RAP1A – small monomeric GTPase, Macaca fascicularis [A0A2K5WF27]

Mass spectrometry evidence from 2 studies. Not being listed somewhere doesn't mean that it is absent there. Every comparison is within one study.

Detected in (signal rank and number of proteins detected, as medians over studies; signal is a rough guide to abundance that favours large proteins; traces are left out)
spinal cord  rank 310 of 5200 (1 study)
liver  rank 470 of 4300 (1 study)
cerebral cortex  rank 610 of 5300 (1 study)